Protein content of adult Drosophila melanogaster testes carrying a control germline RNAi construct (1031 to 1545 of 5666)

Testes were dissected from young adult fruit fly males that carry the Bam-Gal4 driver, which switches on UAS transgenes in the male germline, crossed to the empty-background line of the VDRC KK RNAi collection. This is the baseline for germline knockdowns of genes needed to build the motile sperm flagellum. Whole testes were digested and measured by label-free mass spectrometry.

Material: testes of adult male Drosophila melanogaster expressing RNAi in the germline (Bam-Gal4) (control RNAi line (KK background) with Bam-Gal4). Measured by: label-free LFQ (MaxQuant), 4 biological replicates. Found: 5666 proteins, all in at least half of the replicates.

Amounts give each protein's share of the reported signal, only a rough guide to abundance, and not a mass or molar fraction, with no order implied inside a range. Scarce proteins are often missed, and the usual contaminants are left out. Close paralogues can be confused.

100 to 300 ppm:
gene	description
Aats-lys	Lysine--tRNA ligase
Aats-tyr	Tyrosine--tRNA ligase
Acadvl	Very long-chain specific acyl-CoA dehydrogenase, mitochondrial
Acam	Calmodulin-related protein 97A
Acsl	long-chain-fatty-acid--CoA ligase
Agps	Alkylglycerone-phosphate synthase
Ahcy	Adenosylhomocysteinase
AIMP1	AaRS-interacting multifunctional protein 1
AIMP2	Probable aminoacyl tRNA synthase complex-interacting multifunctional protein 2
alpha-PheRS	Phenylalanine--tRNA ligase alpha subunit
amls	UBX domain-containing protein 6
Amy-p/Amy-d	Alpha-amylase A
anon-EST:fe1H12	LD31969p
AnxB10	Annexin B10
atl	Atlastin
ATPsynG	ATP synthase subunit g
baf	Barrier-to-autointegration factor
bai	Transmembrane emp24 domain-containing protein bai
BcDNA:AT11334	AT11334p
BcDNA:AT26093	FI08143p
BcDNA:AT26906	MICOS complex subunit MIC13
Bruce	Dual E2 ubiquitin-conjugating enzyme/E3 ubiquitin-protein ligase BIRC6
Ccdc39	Coiled-coil domain-containing protein 39
CCY	Coiled-Coils Y
CG12584	Trichohyalin
CG14043	KIF-binding protein
CG14538	AT11889p
CG18238	GH28815p
CG1827	Putative N(4)-(beta-N-acetylglucosaminyl)-L-asparaginase CG1827
CG2164	Uncharacterized protein
CG2200	Probable alpha-aspartyl dipeptidase
CG30493;CG30496;l(2)08492	RE73310p
CG32410	Uncharacterized protein, isoform D
cg3927	K Homology domain-containing protein
CG3960	Uncharacterized protein, isoform R
CG5539-RA	Receptor expression-enhancing protein
CG5721	Armadillo repeat-containing protein 6 homolog
CG5981	RING-type E3 ubiquitin transferase
CHIP	
CIAPIN1	Anamorsin homolog
Cisd	CDGSH iron-sulfur domain protein
Ciz1	Ciz1 zinc finger protein, isoform A
CNBP	CCHC-type zinc finger nucleic acid binding protein
Coprox	Oxygen-dependent coproporphyrinogen-III oxidase
COX7A	Cytochrome c oxidase subunit 7A, mitochondrial
Cul1	Cullin homolog 1
CysRS	Cysteine--tRNA ligase, cytoplasmic
Ddx1	ATP-dependent RNA helicase Ddx1
deltaCOP	Coatomer subunit delta
DENR	Density-regulated protein homolog
Dhc16F	Dynein heavy chain at 16F
Dhc62B	Dynein heavy chain at 62B
Dis3l2	Dis3 like 3'-5' exoribonuclease 2, isoform A
Dmel\CG1236	Glyoxylate reductase/hydroxypyruvate reductase
Dmel\CG13326	GH11924p
Dmel\CG14095	Uncharacterized protein
Dmel\CG14113	IP04281p
Dmel\CG14609	AT27838p
Dmel\CG15739	RE04130p
Dmel\CG1703	ATP-binding cassette sub-family F member 1
Dmel\CG17122	Cilia- and flagella-associated protein 157
Dmel\CG17764	Uncharacterized protein
Dmel\CG17919	GH14494p
Dmel\CG1971	LD03819p
Dmel\CG1999	FI06480p
Dmel\CG2233	GH20802p
Dmel\CG2915	Zinc carboxypeptidase A 1
Dmel\CG30460	Uncharacterized protein, isoform E
Dmel\CG32655	MIP14002p
Dmel\CG3581	AT12577p
Dmel\CG3610	FI21290p1
Dmel\CG4270	AT04879p
Dmel\CG4438	IP07252p
Dmel\CG45489	FI15920p1
Dmel\CG4983	GH17939p
Dmel\CG5913	Protein FAM98B
Dmel\CG6178	Luciferin 4-monooxygenase
Dmel\CG6230	FI03653p
Dmel\CG6628	Venom allergen-1
Dmel\CG7295	Uncharacterized protein, isoform A
Dmel\CG8478	LD23630p
Dmel\CG9330	ATP-binding cassette sub-family F member 3
Dmel\CG9389	inositol-phosphate phosphatase
Dnah3	Dynein, axonemal, heavy chain 3, isoform D
eIF4B	Eukaryotic initiation factor 4B
EloC	Elongin-C
ens	Ensconsin, isoform K
Fatp3	Very long-chain fatty acid transport protein
Fib	rRNA 2'-O-methyltransferase fibrillarin
flr	Actin-interacting protein 1
gammaCOP	Coatomer subunit gamma
Gas8	Dynein regulatory complex subunit 4
GILT1	GILT-like protein 1
Gnpda	Glucosamine-6-phosphate deaminase
Gpdh2	Glycerol-3-phosphate dehydrogenase
Gpo2	Glycerol-3-phosphate dehydrogenase
gskt	Putative glycogen synthase kinase-3 homolog
hmw	Protein hemingway
hoip	NHP2-like protein 1 homolog
Hsp60D	AT04835p
HUWE1	HECT-type E3 ubiquitin transferase
Iru	E3 ubiquitin-protein ligase Iruka
kermit	GH21964p
Klp10A	Kinesin-like protein Klp10A
Kyat	FI04487p
larp	La-related protein 1
Lsp1alpha	Larval serum protein 1 alpha chain
mask	Ankyrin repeat and KH domain-containing protein mask
Mcr	LD23292p
Mic26-27	MICOS complex subunit
mmm	Missing minor mitochondria
mRpL12	GM03767p
msps	Protein mini spindles
mtr	AT22380p
ND-49	Complex I-49kD
ND-B14.5AL	NADH dehydrogenase [ubiquinone] 1 alpha subcomplex subunit 7
Nfs1	Cysteine desulfurase, mitochondrial
nmdyn-D7	FI21821p1
NO66	Bifunctional lysine-specific demethylase and histidyl-hydroxylase NO66
nonA	Protein no-on-transient A
Not1	Not1, isoform F
NUCB1	Nucleobindin 1
Nup50	Nuclear pore complex protein Nup50
Ost48	Dolichyl-diphosphooligosaccharide--protein glycosyltransferase 48 kDa subunit
P32	CG6459 protein
Paics	Bifunctional phosphoribosylaminoimidazole carboxylase/phosphoribosylaminoimidazole succinocarboxamide synthetase
Paip1	Poly(A) binding protein interacting protein 1, isoform E
Pcmt	Protein-L-isoaspartate(D-aspartate) O-methyltransferase
Pfdn6	Probable prefoldin subunit 6
Pfk	ATP-dependent 6-phosphofructokinase
Pgls	Probable 6-phosphogluconolactonase
Pif1B	FI03639p
Plap	Phospholipase A2 activator protein, isoform A
Pp1-13C	Serine/threonine-protein phosphatase alpha-3 isoform
Ppox	Protoporphyrinogen oxidase
Prosbeta5R1	Proteasome subunit beta type
ProtB	GH11850p
psidin	Phagocyte signaling-impaired protein
PSMG1	Proteasome assembly chaperone 1
PUT2	GH20963p
Rab32	Rab32, isoform B
Rae1	Protein Rae1
Rdh1	NADP-retinol dehydrogenase
ref(2)P	Protein ref(2)P
Rho1	Ras-like GTP-binding protein Rho1
roh	Reduction of Rh1, isoform A
RpL37-2	Large ribosomal subunit protein L37-2
RpS5b	Small ribosomal subunit protein uS7B
Rpt4	Regulatory particle triple-A ATPase 4
Rsph3	AT12568p
Rsph9	Radial spoke head protein 9 homolog
Sap47	Synapse-associated protein of 47 kDa
Sec24AB	Secretory 24AB, isoform C
Sfp60F	Seminal fluid protein 60F
Sfxn1-3	Sideroflexin-1-3
shot	Short stop, isoform H
shv	DnaJ homolog shv
smid	Smallminded protein
Ssadh	Succinate-semialdehyde dehydrogenase
Synd	Syndapin, isoform C
Tbcb	Tubulin-binding cofactor B
Tbcd	Tubulin-specific chaperone D
Tim8	Mitochondrial import inner membrane translocase subunit Tim8
Tktl	transketolase
Tmem214	AT01533p
Tom40	Mitochondrial import receptor subunit TOM40 homolog 1
Tpr2	Tetratricopeptide repeat protein 2
tral	GH08269p
TrpRS	Tryptophan--tRNA ligase, cytoplasmic
trsn	Translin
Ttc1	Tetratricopeptide repeat protein 1
Txl	AT08565p
Ubc10	Ubiquitin-conjugating enzyme E2-18 kDa
Uev1A	GEO06356p1
Ufsp2	Probable Ufm1-specific protease 2
vas	ATP-dependent RNA helicase vasa

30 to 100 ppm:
gene name	description
Acat2	Acetyl-CoA acetyltransferase 2
Acp53Ea	Accessory gland protein Acp53Ea
Act42A	Actin-42A
Actn	Alpha-actinin, sarcomeric
Adi1	Acireductone dioxygenase
Agbe	1,4-alpha-glucan branching enzyme
AGO2	Protein argonaute-2
alph	Alphabet, isoform A
alpha-Est3	carboxylesterase
alphaSnap	Alpha-soluble NSF attachment protein
Amph	Amphiphysin
Ankrd49	Ankyrin repeat domain-containing protein 49
anon-35F/36A	NIF3-like protein 1
anon-WO0118547.398	LD45254p
anon-WO02059370.11	MIP16853p
Aos1	SUMO-activating enzyme subunit 1
AP-1-2beta	AP complex subunit beta
AP-2alpha	AP-2 complex subunit alpha
Apoltp	Apolipoprotein lipid transfer particle
Ar7	FI19917p1
Arf4	ADP ribosylation factor 4
ArgRS	Probable arginine--tRNA ligase, cytoplasmic
Arl8	ADP-ribosylation factor-like protein 8
Arp1	Actin-related protein 1
Arp3	Actin-related protein 3
AspRS-m	Aspartyl-tRNA synthetase, mitochondrial, isoform A
Atat	Alpha-tubulin N-acetyltransferase 1
Bbd	Uncharacterized protein, isoform A
BcDNA:AT01695	AT01695p
BcDNA:GH01761	GH01761p
bcn92	LYR motif-containing protein 4 homolog
beta-PheRS	Phenylalanine--tRNA ligase beta subunit
betaNACtes4	Transcription factor BTF3
Bhmt	Betaine-homocysteine S-methyltransferase
BicD	Protein bicaudal D
BicDR	Bicaudal D-related protein homolog
boca	LDLR chaperone boca
bru1	Bruno 1, isoform B
bs26g12.y1	Single domain-containing protein
bun	Protein bunched, class 2/F/G isoform
Caf1-55	Chromatin assembly factor 1 p55 subunit
cana	Kinesin-like protein
CAP	CAP, isoform V
casp	Caspar, isoform C
Ccdc6	LD23434p
Cdc73L	FI06213p
CdGAPr	GTPase-activating protein CdGAPr
Cds	Phosphatidate cytidylyltransferase, photoreceptor-specific
CG10038	FAM172 family protein homolog CG10038
CG11005	LD44221p
CG13096	Ribosomal L1 domain-containing protein CG13096
CG15780	IP03738p
CG15891	GH18658p
CG1598	ATPase ASNA1 homolog
CG17202	c-Myc-binding protein homolog
CG17544-RA	Acyl-coenzyme A oxidase
CG2061	LanC-like protein 3 homolog
CG3062	Protein Flattop homolog
CG31063	Uridine diphosphate glucose pyrophosphatase NUDT14
CG31115	Purine nucleoside phosphorylase
CG31554	AT01668p
CG32316	Uncharacterized protein, isoform A
CG32920	RE23139p1
CG4410	Uncharacterized protein
CG45076	Uncharacterized protein CG45076
CG7194	Cyclic GMP-AMP synthase-like protein
CG7341-RB	Reticulon-like protein
CG7477	RE59232p
CG7860	Probable isoaspartyl peptidase/L-asparaginase CG7860
CG8113	Uncharacterized protein, isoform B
CG8306	Putative fatty acyl-CoA reductase CG8306
CG8858	Proteasome-associated protein ECM29 homolog
CG9112	Reticulocalbin-3
CG9231	UPF0389 protein CG9231
CHOp24	CHOp24, isoform A
CkIIbeta	Casein kinase II subunit beta
clone 1.14	Titin
Cortactin	Cortactin, isoform A
COX6AL	Cytochrome c oxidase subunit 6A-like
cpb	F-actin-capping protein subunit beta
CRAT	Carnitine O-Acetyl-Transferase, isoform E
Crtp	Caldesmon-related protein
CSN3	COP9 signalosome complex subunit 3
CSN7	COP9 signalosome complex subunit 7
Cul4	Cullin-4A
Cyp6d5	Probable cytochrome P450 6d5
Cyt-b5	Cytochrome b5
Dak1	UMP-CMP kinase
Dcr-2	Endoribonuclease Dcr-2
DCTN1-p150	Dynactin subunit 1
dHYPK	GEO07882p1
Dic61B	Dynein axonemal intermediate chain 4
DJ-1alpha	Protein DJ-1alpha
Dmel\CG10062	FXNA-like protease
Dmel\CG10098	LD30995p
Dmel\CG10920	CG10920-PA
Dmel\CG11125	AT01712p
Dmel\CG11771	LD37516p
Dmel\CG12020	J domain-containing protein
Dmel\CG12171	RE01652p
Dmel\CG12321	Proteasome assembly chaperone 2
Dmel\CG12725	GEO12007p1
Dmel\CG1387	GH08693p
Dmel\CG13978	GPI ethanolamine phosphate transferase 1
Dmel\CG14282	IP09474p
Dmel\CG14708	IP07109p
Dmel\CG15109	Uncharacterized protein, isoform E
Dmel\CG15136	IP06931p
Dmel\CG16898	FI06026p
Dmel\CG17097	AB hydrolase-1 domain-containing protein
Dmel\CG17230	GH24095p
Dmel\CG17349	GH16267p
Dmel\CG17687	Cilia- and flagella-associated protein 43
Dmel\CG18130	FI06001p
Dmel\CG1835	GEO08968p1
Dmel\CG18449	GEO12122p1
Dmel\CG1958	GH24548p
Dmel\CG2004	LD10016p
Dmel\CG2100	GM13341p
Dmel\CG2921	Sugar phosphate phosphatase
Dmel\CG31709	LP04712p
Dmel\CG32548	GH12946p
Dmel\CG34107	GEO10781p1
Dmel\CG3473	AT16033p
Dmel\CG4198	Uncharacterized protein, isoform B
Dmel\CG43121	HDC10149
Dmel\CG43318	Uncharacterized protein
Dmel\CG4598	Enoyl-CoA delta isomerase 1, mitochondrial
Dmel\CG5043	LP16783p
Dmel\CG5111	FI08017p
Dmel\CG5265	Choline/carnitine acyltransferase domain-containing protein
Dmel\CG5612	RH40246p
Dmel\CG5958	MIP26555p1
Dmel\CG6195	AT06125p
Dmel\CG6569	RE30121p
Dmel\CG7054	GH14779p
Dmel\CG7182	LD21269p
Dmel\CG7322	RH57257p
Dmel\CG7675	GH26851p
Dmel\CG7755	FI08254p1
Dmel\CG7878	RNA helicase
Dmel\CG8349	cytidine deaminase
Dmel\CG8531	LD27406p
Dmel\CG8613	RE10908p
Dmel\CG9123	FI12409p
Dmel\CG9313	GH05829p
dod	Putative peptidyl-prolyl cis-trans isomerase dodo
dre4	FACT complex subunit spt16
drk	Growth factor receptor-bound protein 2
eca	Transmembrane emp24 domain-containing protein eca
Ect3	Beta-galactosidase
EG:22E5.5	SD06560p
eIF1	Eukaryotic translation initiation factor eIF1
eIF2A	Eukaryotic translation initiation factor 2A
eIF3d1	Eukaryotic translation initiation factor 3 subunit D-1
eIF3f2	Eukaryotic translation initiation factor 3 subunit F-2
eIF3g2	Eukaryotic translation initiation factor 3 subunit G-2
eIF4E3	eIF-4F 25 kDa subunit
eIF6	Eukaryotic translation initiation factor 6
Elp6	Elongator complex protein 6
EMC2B	ER membrane protein complex subunit 2
EMC8-9	ER membrane protein complex subunit 8/9 homolog
emp	Scavenger receptor class B member 1
EndoA	Endophilin-A
epsilonCOP	Coatomer subunit epsilon
fig	Protein phosphatase PTC7 homolog fig
Fpps	Farnesyl pyrophosphate synthase
fray	non-specific serine/threonine protein kinase
G6p	FI19814p1
Gale	UDP-glucose 4-epimerase
Galm1	Aldose 1-epimerase
Gar1	H/ACA ribonucleoprotein complex subunit 1
garz	Golgi-specific brefeldin A-resistance guanine nucleotide exchange factor 1
Gbeta13F	Guanine nucleotide-binding protein subunit beta-1
GCC185	FI04457p
GCS2beta	Glucosidase 2 subunit beta
GH07925p	Short/branched chain specific acyl-CoA dehydrogenase, mitochondrial
Gls	glutaminase
GM130	Golgi matrix protein 130 kD
Gmap	Golgi microtubule-associated protein, isoform D
Gmer	Probable GDP-L-fucose synthase
Grasp65	Grasp65
Gs1l	Probable pseudouridine-5'-phosphatase
Gs2	Glutamine synthetase 2 cytoplasmic
GstE1	GH14654p
gudu	Armadillo repeat-containing protein gudu
Hacl	2-hydroxyacyl-CoA lyase
Had1	L-gulonate 3-dehydrogenase
HDC02577	FI14706p1
HemK1	peptide chain release factor N(5)-glutamine methyltransferase
Hex-A	Hexokinase
Hibch	3-hydroxyisobutyryl-CoA hydrolase, mitochondrial
His1	Histone H1
HisRS	histidine--tRNA ligase
Hmu	Adipocyte plasma membrane-associated protein Hemomucin
hyd	E3 ubiquitin-protein ligase hyd
hydra	Hydra, isoform B
Idgf2	Chitinase-like protein Idgf2
iPLA2-VIA	phospholipase A2
Jheh1	Epoxide hydrolase
JYalpha	Sodium/potassium-transporting ATPase subunit alpha
Kpc2	Kip1 ubiquitination-promoting complex subunit 2, isoform B
Kr-h2	Krueppel homolog 2
l(1)G0334	Pyruvate dehydrogenase E1 component subunit alpha
l(2)efl	Protein lethal(2)essential for life
Leo1L	MIP29558p
lqfR	Liquid facets-Related, isoform D
me31B	ATP-dependent RNA helicase me31b
mEFTu2	Elongation factor Tu, mitochondrial
mgl	Megalin, isoform A
mop	Myopic
Mpc1	Mitochondrial pyruvate carrier 1
MRP	ABC-type glutathione-S-conjugate transporter
mRpS16	Small ribosomal subunit protein bS16m
mRRF1	Ribosome-recycling factor, mitochondrial
Mst27D	IP12509p
Mst57Da	Accessory gland-specific peptide 57Da
mts	Serine/threonine-protein phosphatase PP2A
ND-15	GH23780p
ND-18	NADH dehydrogenase [ubiquinone] iron-sulfur protein 4, mitochondrial
ND-24L	AT21479p
ND-ASHI	NADH dehydrogenase [ubiquinone] 1 beta subcomplex subunit 8, mitochondrial
ND-B12	NADH dehydrogenase [ubiquinone] 1 beta subcomplex subunit 3
ND-B15	NADH dehydrogenase [ubiquinone] 1 beta subcomplex subunit 4
ND-B16.6	NADH dehydrogenase [ubiquinone] 1 alpha subcomplex subunit 13
ND-SGDH	NADH dehydrogenase [ubiquinone] 1 beta subcomplex subunit 5, mitochondrial
NdufA3	NADH dehydrogenase [ubiquinone] 1 alpha subcomplex subunit 3
NdufAF4	NADH dehydrogenase [ubiquinone] 1 alpha subcomplex assembly factor 4
NEST:bs17h08	AT18705p
Nil	CG6036 protein
Nop17l	Protein kintoun
Npc2g	Niemann-Pick type C-2g, isoform A
Nrx-IV	Neurexin-4
Nsf2	Vesicle-fusing ATPase 2
Nt5b	5' nucleotidase B, isoform E
Nup214	Nuclear pore complex protein Nup214
Oat	Ornithine aminotransferase, mitochondrial
Osbp	Oxysterol-binding protein
Ote	Otefin
OXA1L	BcDNA.GH02220
Pcd	Pterin-4-alpha-carbinolamine dehydratase
pch2	LD24646p
Pdcd4	Programmed cell death protein 4
Pfas	Phosphoribosylformylglycinamidine synthase
Pgam2	Phosphoglycerate mutase
Pgant7	N-acetylgalactosaminyltransferase 7
Pgk2	Phosphoglycerate kinase
Pif1A	GH05455p
Pih1D1	PIH1 domain containing 1, isoform D
Pkd2	MIP30126p
Pld3	GM01519p
pod1	Coronin
PPO2	Phenoloxidase 2
Psat	Phosphoserine aminotransferase
pug	C-1-tetrahydrofolate synthase, cytoplasmic
pyd3	Beta-ureidopropionase
Pykl1	Pyruvate kinase
Pykl2	Pyruvate kinase
qkr58E-3	QKR58E-3
Rab2	Ras-related protein Rab-2
Rab5	Ras-related protein Rab5
Rab7	Ras-related protein Rab7
RanBP3	LD02979p
RanGAP	Ran GTPase-activating protein
Rbp1	RNA-binding protein 1
Rbp2	
Ref1	LD24793p
Rop	Protein ROP
RPA1	Replication protein A 70 kDa DNA-binding subunit
sac	Sterile affecting ciliogenesis
Sac1	Phosphatidylinositol-3-phosphatase SAC1
Sccpdh1	AT14148p
sea	Citrate transport protein
Sec13	Protein SEC13 homolog
Sec16	Secretory 16, isoform H
Sec61alpha	DSec61alpha
Sec61beta	Protein transport protein Sec61 subunit beta
Sec63	RE14391p
sel	Protein seele
SelT	Thioredoxin reductase-like selenoprotein T homolog CG3887
Septin1	Septin-1
Sfp87B	GEO13347p1
sgg	Protein kinase shaggy
sgll	pyridoxal 5'-phosphate synthase
SH3PX1	Sorting nexin
SLIRP1	GEO13361p1
Spase25	Signal peptidase complex subunit 2
spidey	RH59310p
Spn38F	Serpin 38F, isoform A
Srp54k	Signal recognition particle 54 kDa protein
Srp68	Signal recognition particle subunit SRP68
Srp72	Signal recognition particle subunit SRP72
SRPK	non-specific serine/threonine protein kinase
Ssb-c31a	RNA polymerase II transcriptional coactivator
stai	Stathmin, isoform D
Stim	Stromal interaction molecule homolog
Su(var)205	Heterochromatin protein 1
Sucb	Succinyl-CoA ligase subunit beta
sut4	GH07001p
sw	Cytoplasmic dynein 1 intermediate chain
sws	Neuropathy target esterase sws
Syb	Synaptobrevin
Tailor	Terminal uridylyltransferase Tailor
Tango1	Transport and Golgi organization protein 1
Tango2	Transport and Golgi organization protein 2
Tbca	Tubulin-specific chaperone A
TFAM	LD40493p
TfIIS	Transcription elongation factor S-II
Tina-1	Troponin C-akin-1 protein
TM9SF4	Transmembrane 9 superfamily member
Top2	DNA topoisomerase 2
tous	FI01301p
TpnC47D	Troponin C, isoform 2
Treh	Trehalase
Trf2	TATA box-binding protein-like 1
Trp1	Translocation protein SEC62
Tspo	GH02075p
Tssk	AT25266p
ttm50	Mitochondrial import inner membrane translocase subunit TIM50-C
tud	Protein tudor
twr	Signal peptidase complex catalytic subunit SEC11
Uba2	SUMO-activating enzyme subunit
Ube4A	Ubiquitin conjugation factor E4 A
Ude	Uracil-DNA degrading factor, isoform B
Ugt36D1	UDP-glucuronosyltransferase
unc-45	FI21225p1
Upf1	Regulator of nonsense transcripts 1 homolog
Usp47	Ubiquitin carboxyl-terminal hydrolase 47
Vha100-1	V-type proton ATPase subunit a
Vha36-1	V-type proton ATPase subunit D 1
vimar	GTPase-GDP dissociation stimulator vimar
vir-1	GH02216p
Vps39	Vacuolar protein sorting-associated protein 39 homolog
Vps45	Vacuolar protein sorting-associated protein 45
Vps60	Charged multivesicular body protein 5
vrs	GH03227p
wdp	Protein windpipe
yip3	FI08136p
YME1L	ATP-dependent zinc metalloprotease YME1L